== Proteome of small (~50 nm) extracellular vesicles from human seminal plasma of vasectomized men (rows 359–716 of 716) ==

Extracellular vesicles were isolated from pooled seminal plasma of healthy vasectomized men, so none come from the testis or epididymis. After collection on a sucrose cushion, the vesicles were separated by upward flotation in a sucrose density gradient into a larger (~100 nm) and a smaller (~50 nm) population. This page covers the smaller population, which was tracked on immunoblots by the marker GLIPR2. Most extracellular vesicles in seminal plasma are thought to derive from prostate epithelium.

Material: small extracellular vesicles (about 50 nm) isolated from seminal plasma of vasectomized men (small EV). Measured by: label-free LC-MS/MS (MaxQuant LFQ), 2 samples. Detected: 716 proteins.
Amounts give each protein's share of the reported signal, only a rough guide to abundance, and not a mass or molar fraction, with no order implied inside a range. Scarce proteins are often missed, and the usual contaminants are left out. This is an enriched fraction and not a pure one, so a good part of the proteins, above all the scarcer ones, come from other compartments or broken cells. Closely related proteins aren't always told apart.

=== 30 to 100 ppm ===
ACTR3 (Actin-related protein 3)
ADIRF (Adipogenesis regulatory factor)
AGL (Glycogen debranching enzyme)
AHCY (Adenosylhomocysteinase)
AKR7A2 (Aflatoxin B1 aldehyde reductase member 2)
ALDH1A3 (Retinaldehyde dehydrogenase 3)
ALDH9A1 (4-trimethylaminobutyraldehyde dehydrogenase)
ALOX15B (Polyunsaturated fatty acid lipoxygenase ALOX15B)
ANXA2/ANXA2P2 (Annexin A2)
ATP6V0A1 (V-type proton ATPase 116 kDa subunit a 1)
ATP6V1G1 (V-type proton ATPase subunit G 1)
ATP9A (Probable phospholipid-transporting ATPase IIA)
CAMK2D (Calcium/calmodulin-dependent protein kinase type II subunit delta)
CAP1 (Adenylyl cyclase-associated protein 1)
CAPZA1 (F-actin-capping protein subunit alpha-1)
CCN1 (CCN family member 1)
CCT6A (T-complex protein 1 subunit zeta)
CCT7 (T-complex protein 1 subunit eta)
CDC42BPB (Serine/threonine-protein kinase MRCK beta)
CDC42SE2 (CDC42 small effector protein 2)
CMBL (Carboxymethylenebutenolidase homolog)
CTSC (Dipeptidyl peptidase 1)
CTSF (Cathepsin F)
DBI (Acyl-CoA-binding protein)
DBNL (Drebrin-like protein)
DDR1 (Epithelial discoidin domain-containing receptor 1)
DMBT1 (Scavenger receptor cysteine-rich domain-containing protein DMBT1)
DYNC1H1 (Cytoplasmic dynein 1 heavy chain 1)
ELAPOR1 (Endosome/lysosome-associated apoptosis and autophagy regulator 1)
ERP44 (Endoplasmic reticulum resident protein 44)
FBLN2 (Fibulin-2)
FLNB (Filamin-B)
GAS1 (Growth arrest-specific protein 1)
GMPR2 (GMP reductase 2)
GNAI3 (Guanine nucleotide-binding protein G(i) subunit alpha-3)
GNAS (Guanine nucleotide-binding protein G(s) subunit alpha isoforms short)
GNG5 (Guanine nucleotide-binding protein G(I)/G(S)/G(O) subunit gamma-5)
GPD1L (Glycerol-3-phosphate dehydrogenase 1-like protein)
GPRC5C (G-protein coupled receptor family C group 5 member C)
H3C1/H3-3A/H3-4/… (Histone H3.1)
HDLBP (Vigilin)
HEXB (Beta-hexosaminidase subunit beta)
HSPA4 (Heat shock 70 kDa protein 4)
IGF2R (Cation-independent mannose-6-phosphate receptor)
KIAA0513 (Uncharacterized protein KIAA0513)
LDHA (L-lactate dehydrogenase A chain)
LFNG (Beta-1,3-N-acetylglucosaminyltransferase lunatic fringe)
LGALS1 (Galectin-1)
LIFR (Leukemia inhibitory factor receptor)
LSAMP (Limbic system-associated membrane protein)
LTA4H (Leukotriene A-4 hydrolase)
LTBP3 (Latent-transforming growth factor beta-binding protein 3)
LYZ (Lysozyme C)
METRN (Meteorin)
MGAM (Maltase-glucoamylase)
MGAT1 (Alpha-1,3-mannosyl-glycoprotein 2-beta-N-acetylglucosaminyltransferase)
MT2A (Metallothionein-2)
MYH9 (Myosin-9)
MYO6 (Unconventional myosin-VI)
NSF (Vesicle-fusing ATPase)
PALS1 (Protein PALS1)
PCBP2/PCBP3 (Poly(rC)-binding protein 2)
PDXK (Pyridoxal kinase)
PGD (6-phosphogluconate dehydrogenase, decarboxylating)
PLOD3 (Multifunctional procollagen lysine hydroxylase and glycosyltransferase LH3)
PPA1 (Inorganic pyrophosphatase)
PPT1 (Palmitoyl-protein thioesterase 1)
PRCP (Lysosomal Pro-X carboxypeptidase)
PSMA1 (Proteasome subunit alpha type-1)
PSMB6 (Proteasome subunit beta type-6)
PTGES3 (Prostaglandin E synthase 3)
PTTG1IP (Pituitary tumor-transforming gene 1 protein-interacting protein)
PYGB (Glycogen phosphorylase, brain form)
RAB11B/RAB11A (Ras-related protein Rab-11B)
RAB2A (Ras-related protein Rab-2A)
RAB5C (Ras-related protein Rab-5C)
RAB7A (Ras-related protein Rab-7a)
RDX (Radixin)
RPL18 (Large ribosomal subunit protein eL18)
RPL27A (Large ribosomal subunit protein uL15)
RPLP1 (Large ribosomal subunit protein P1)
RPS6 (Small ribosomal subunit protein eS6)
RRAS (Ras-related protein R-Ras)
SARG (Specifically androgen-regulated gene protein)
SCRN1 (Secernin-1)
SERPINB6 (Serpin B6)
SLC15A2 (Solute carrier family 15 member 2)
SMPD1 (Sphingomyelin phosphodiesterase)
SND1 (Staphylococcal nuclease domain-containing protein 1)
SOD3 (Extracellular superoxide dismutase [Cu-Zn])
SRC (Proto-oncogene tyrosine-protein kinase Src)
ST13/ST13P5 (Hsc70-interacting protein)
STARD10 (START domain-containing protein 10)
SVIP (Small VCP/p97-interacting protein)
TACC2 (Transforming acidic coiled-coil-containing protein 2)
TAOK3 (Serine/threonine-protein kinase TAO3)
TBCA (Tubulin-specific chaperone A)
TC2N (Tandem C2 domains nuclear protein)
TCP1 (T-complex protein 1 subunit alpha)
THSD4 (Thrombospondin type-1 domain-containing protein 4)
TINAGL1 (Tubulointerstitial nephritis antigen-like)
TTLL12 (Tubulin--tyrosine ligase-like protein 12)
TTYH3 (Protein tweety homolog 3)
TXNDC16 (Thioredoxin domain-containing protein 16)
UGDH (UDP-glucose 6-dehydrogenase)
VAMP2 (Vesicle-associated membrane protein 2)
VAT1 (Synaptic vesicle membrane protein VAT-1 homolog)
ZG16B (Pancreatic adenocarcinoma up-regulated factor)

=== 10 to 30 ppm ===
AARS1 (Alanine--tRNA ligase, cytoplasmic)
ACP5 (Tartrate-resistant acid phosphatase type 5)
ADAMTS1 (A disintegrin and metalloproteinase with thrombospondin motifs 1)
AGR2 (Anterior gradient protein 2 homolog)
ALDH1A1 (Aldehyde dehydrogenase 1A1)
ALDH7A1 (Alpha-aminoadipic semialdehyde dehydrogenase)
ALDOC (Fructose-bisphosphate aldolase C)
ANXA6 (Annexin A6)
APCDD1 (Protein APCDD1)
APEH (Acylamino-acid-releasing enzyme)
APRT (Adenine phosphoribosyltransferase)
ARHGAP6 (Rho GTPase-activating protein 6)
ARPC1B (Actin related protein 2/3 complex subunit 1B)
ARPC4 (Actin-related protein 2/3 complex subunit 4)
ATG3 (Ubiquitin-like-conjugating enzyme ATG3)
ATIC (Bifunctional purine biosynthesis protein ATIC)
ATP6AP2 (Renin receptor)
ATP6V1B2 (V-type proton ATPase subunit B, brain isoform)
BRK1 (Protein BRICK1)
BTD (Biotinidase)
CAPG (Macrophage-capping protein)
CAPN1 (Calpain-1 catalytic subunit)
CAPS (Calcyphosin)
CAPZA2 (F-actin-capping protein subunit alpha-2)
CAPZB (F-actin-capping protein subunit beta)
CARHSP1 (Calcium-regulated heat-stable protein 1)
CCT4 (T-complex protein 1 subunit delta)
CCT5 (T-complex protein 1 subunit epsilon)
CCT8 (T-complex protein 1 subunit theta)
CD151 (CD151 antigen)
CD320 (CD320 antigen)
CD55 (Complement decay-accelerating factor)
CDA (Cytidine deaminase)
CDH1 (Cadherin-1)
CHMP1A (Charged multivesicular body protein 1a)
CHMP4A (Charged multivesicular body protein 4a)
COPA (Coatomer subunit alpha)
COPG1 (Coatomer subunit gamma-1)
CORO1A (Coronin-1A)
COTL1 (Coactosin-like protein)
CPAMD8 (C3 and PZP-like alpha-2-macroglobulin domain-containing protein 8)
CPQ (Carboxypeptidase Q)
CRYL1 (Lambda-crystallin homolog)
CRYM (Ketimine reductase mu-crystallin)
CTSB (Cathepsin B)
CTTN (Src substrate cortactin)
CUTA (Protein CutA)
DDAH1 (N(G),N(G)-dimethylarginine dimethylaminohydrolase 1)
DDAH2 (Putative hydrolase DDAH2)
DDT/DDTL (D-dopachrome decarboxylase)
DYNLRB1 (Dynein light chain roadblock-type 1)
EEF1D (Elongation factor 1-delta)
EFEMP2 (EGF-containing fibulin-like extracellular matrix protein 2)
EHD1 (EH domain-containing protein 1)
EHD4 (EH domain-containing protein 4)
EIF3D (Eukaryotic translation initiation factor 3 subunit D)
ENPP3 (Ectonucleotide pyrophosphatase/phosphodiesterase family member 3)
EPRS1 (Bifunctional glutamate/proline--tRNA ligase)
EPS8L2 (Epidermal growth factor receptor kinase substrate 8-like protein 2)
F11R (Junctional adhesion molecule A)
FABP5 (Fatty acid-binding protein 5)
FDPS (Farnesyl pyrophosphate synthase)
FLOT2 (Flotillin-2)
GAA (Lysosomal alpha-glucosidase)
GALK1 (Galactokinase)
GART (Trifunctional purine biosynthetic protein adenosine-3)
GCLC (Glutamate--cysteine ligase catalytic subunit)
GFPT1 (Glutamine--fructose-6-phosphate aminotransferase [isomerizing] 1)
GLB1 (Beta-galactosidase)
GLOD4
GLRX (Glutaredoxin-1)
GMFB (Glia maturation factor beta)
GMPPA (Mannose-1-phosphate guanylyltransferase regulatory subunit alpha)
GNAI2 (Guanine nucleotide-binding protein G(i) subunit alpha-2)
GNG12 (Guanine nucleotide-binding protein G(I)/G(S)/G(O) subunit gamma-12)
GNG4 (Guanine nucleotide-binding protein G(I)/G(S)/G(O) subunit gamma-4)
GPC6 (Glypican-6)
GPI (Glucose-6-phosphate isomerase)
GPS1 (COP9 signalosome complex subunit 1)
GSTM3 (Glutathione S-transferase Mu 3)
HEBP1 (Heme-binding protein 1)
HEBP2 (Heme-binding protein 2)
HOOK1 (Protein Hook homolog 1)
HTATIP2 (Protein HTATIP2)
IDUA (Alpha-L-iduronidase)
IQGAP1 (Ras GTPase-activating-like protein IQGAP1)
IST1 (IST1 homolog)
KIF13B (Kinesin-like protein KIF13B)
KLC3 (Kinesin light chain 3)
KRAS (GTPase KRas)
LAMP1 (Lysosome-associated membrane glycoprotein 1)
LAP3 (Cytosol aminopeptidase)
LGALS3 (Galectin-3)
LIN7C (Protein lin-7 homolog C)
LMAN1 (Protein ERGIC-53)
LPAR3 (Lysophosphatidic acid receptor 3)
LRRC47 (Leucine-rich repeat-containing protein 47)
LYPLA1 (Acyl-protein thioesterase 1)
MAPRE1 (Microtubule-associated protein RP/EB family member 1)
MDH1 (Malate dehydrogenase, cytoplasmic)
MEAK7 (MTOR-associated protein MEAK7)
MT1E (Metallothionein-1E)
MTAP (S-methyl-5'-thioadenosine phosphorylase)
MVP (Major vault protein)
MYOF (Myoferlin)
NAMPT (Nicotinamide phosphoribosyltransferase)
NARS1 (Asparagine--tRNA ligase, cytoplasmic)
NEDD4L (E3 ubiquitin-protein ligase NEDD4-like)
NIT2 (Omega-amidase NIT2)
NPY (Pro-neuropeptide Y)
NUDT4 (Diphosphoinositol polyphosphate phosphohydrolase 2)
P2RX4 (P2X purinoceptor 4)
PACSIN2 (Protein kinase C and casein kinase substrate in neurons protein 2)
PAFAH1B1 (Platelet-activating factor acetylhydrolase IB subunit beta)
PAFAH1B3 (Platelet-activating factor acetylhydrolase IB subunit alpha1)
PATE2 (Prostate and testis expressed protein 2)
PCMT1 (Protein-L-isoaspartate(D-aspartate) O-methyltransferase)
PEF1 (Peflin)
PGLS (6-phosphogluconolactonase)
PGM3 (Phosphoacetylglucosamine mutase)
PIN1 (Peptidyl-prolyl cis-trans isomerase NIMA-interacting 1)
PLA2G7 (Platelet-activating factor acetylhydrolase)
PLIN3 (Perilipin-3)
PON1 (Serum paraoxonase/arylesterase 1)
PPP1CB (Serine/threonine-protein phosphatase PP1-beta catalytic subunit)
PPP1R7 (Protein phosphatase 1 regulatory subunit 7)
PPP2CA (Serine/threonine-protein phosphatase 2A catalytic subunit alpha isoform)
PPP2R1A (Serine/threonine-protein phosphatase 2A 65 kDa regulatory subunit A alpha isoform)
PRDX4 (Peroxiredoxin-4)
PREP (Prolyl endopeptidase)
PRKG2 (cGMP-dependent protein kinase 2)
PSMA2 (Proteasome subunit alpha type-2)
PSMA4 (Proteasome subunit alpha type-4)
PSMB1 (Proteasome subunit beta type-1)
PSMB2 (Proteasome subunit beta type-2)
PSMC2 (26S proteasome regulatory subunit 7)
PSMD1 (26S proteasome non-ATPase regulatory subunit 1)
PSMD12 (26S proteasome non-ATPase regulatory subunit 12)
PTPN11 (Tyrosine-protein phosphatase non-receptor type 11)
QDPR (Dihydropteridine reductase)
QSOX1 (Sulfhydryl oxidase 1)
RAB13 (Ras-related protein Rab-13)
RAB14 (Ras-related protein Rab-14)
RAB18 (Ras-related protein Rab-18)
RAB1B (Ras-related protein Rab-1B)
RAB21 (Ras-related protein Rab-21)
RAB35 (Ras-related protein Rab-35)
RAB3A (Ras-related protein Rab-3A)
RACK1 (Small ribosomal subunit protein RACK1)
RFFL (E3 ubiquitin-protein ligase rififylin)
RHOC (Rho-related GTP-binding protein RhoC)
RHOG (Rho-related GTP-binding protein RhoG)
RNASE1 (Ribonuclease pancreatic)
RPL17 (Large ribosomal subunit protein uL22)
RPL24 (Large ribosomal subunit protein eL24)
RPL27 (Large ribosomal subunit protein eL27)
RPL28 (Large ribosomal subunit protein eL28)
RPL37A (Large ribosomal subunit protein eL43)
RPS16 (Small ribosomal subunit protein uS9)
RPS7 (Small ribosomal subunit protein eS7)
RPSA (Small ribosomal subunit protein uS2)
SARS1 (Serine--tRNA ligase, cytoplasmic)
SEMA4A (Semaphorin-4A)
SH3BGRL3 (SH3 domain-binding glutamic acid-rich-like protein 3)
SLC44A2 (Choline transporter-like protein 2)
SNF8 (Vacuolar-sorting protein SNF8)
SNX5 (Sorting nexin-5)
SNX9 (Sorting nexin-9)
SRI (Sorcin)
STEAP4 (Metalloreductase STEAP4)
STIP1 (Stress-induced-phosphoprotein 1)
STX12 (Syntaxin-12)
SYT7 (Synaptotagmin-7)
TAGLN2 (Transgelin-2)
TKT (Transketolase)
TLN1 (Talin-1)
TPM4 (Tropomyosin alpha-4 chain)
TPP1 (Tripeptidyl-peptidase 1)
TTR (Transthyretin)
TWF2 (Twinfilin-2)
TXNL1 (Thioredoxin-like protein 1)
UAP1L1 (UDP-N-acetylhexosamine pyrophosphorylase-like protein 1)
UBE2N (Ubiquitin-conjugating enzyme E2 N)
UBXN6 (UBX domain-containing protein 6)
UNC13B (Protein unc-13 homolog B)
VASP (Vasodilator-stimulated phosphoprotein)
VPS4A (Vacuolar protein sorting-associated protein 4A)
VPS4B (Vacuolar protein sorting-associated protein 4B)
WASH3P/WASH2P/WASHC1/… (Putative WAS protein family homolog 3)

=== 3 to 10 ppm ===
ADAM15 (Disintegrin and metalloproteinase domain-containing protein 15)
AIMP1 (Aminoacyl tRNA synthase complex-interacting multifunctional protein 1)
AKAP12 (A-kinase anchor protein 12)
ARF1 (ADP-ribosylation factor 1)
ARFGAP3 (ADP-ribosylation factor GTPase-activating protein 3)
ARPIN (Arpin)
ATP6V1A (V-type proton ATPase catalytic subunit A)
C11orf54 (Ester hydrolase C11orf54)
C1QTNF1 (Complement C1q tumor necrosis factor-related protein 1)
CIB1 (Calcium and integrin-binding protein 1)
CLIC4 (Chloride intracellular channel protein 4)
CLUL1 (Clusterin-like protein 1)
CRACR2A (EF-hand calcium-binding domain-containing protein 4B)
CSRP1 (Cysteine and glycine-rich protein 1)
CTSD (Cathepsin D)
EDDM3A (Epididymal secretory protein E3-alpha)
EIF2S1 (Eukaryotic translation initiation factor 2 subunit 1)
ENOSF1 (Mitochondrial enolase superfamily member 1)
FAM177A1 (Family with sequence similarity 177 member A1)
FARSA (Phenylalanine--tRNA ligase alpha subunit)
FBP1 (Fructose-1,6-bisphosphatase 1)
FLOT1 (Flotillin-1)
FOLR1 (Folate receptor alpha)
GARS1 (Glycine--tRNA ligase)
GC (Vitamin D-binding protein)
GDF15 (Growth/differentiation factor 15)
HNRNPK (Heterogeneous nuclear ribonucleoprotein K)
KRT8 (Keratin, type II cytoskeletal 8)
MAP2K2 (Dual specificity mitogen-activated protein kinase kinase 2)
MYH14 (Myosin-14)
MYO1C (Unconventional myosin-Ic)
NAPRT (Nicotinate phosphoribosyltransferase)
NT5C (5'(3')-deoxyribonucleotidase, cytosolic type)
OSTF1 (Osteoclast-stimulating factor 1)
PCYT2 (Ethanolamine-phosphate cytidylyltransferase)
PFKL (ATP-dependent 6-phosphofructokinase, liver type)
PSME2 (Proteasome activator complex subunit 2)
PTBP1 (Polypyrimidine tract-binding protein 1)
RAB5B (Ras-related protein Rab-5B)
RARS1 (Arginine--tRNA ligase, cytoplasmic)
RP2 (Protein XRP2)
RPS3A (Small ribosomal subunit protein eS1)
SERINC5 (Serine incorporator 5)
SHTN1 (Shootin-1)
SLAIN2 (SLAIN motif-containing protein 2)
SNX1 (Sorting nexin-1)
SNX6 (Sorting nexin-6)
STAMBP (STAM-binding protein)
STAT3 (Signal transducer and activator of transcription 3)
STXBP2 (Syntaxin-binding protein 2)
STXBP5 (Syntaxin-binding protein 5)
SYT1 (Synaptotagmin-1)
TACC1 (Transforming acidic coiled-coil-containing protein 1)
TBC1D8B/TBC1D8 (TBC1 domain family member 8B)
TMEM238 (Transmembrane protein 238)
TMEM30A (Cell cycle control protein 50A)
TUFM (Elongation factor Tu, mitochondrial)
YWHAH (14-3-3 protein eta)

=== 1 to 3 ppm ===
DPP7 (Dipeptidyl peptidase 2)
KPNB1 (Importin subunit beta-1)

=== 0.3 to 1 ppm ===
IFT57 (Intraflagellar transport protein 57 homolog)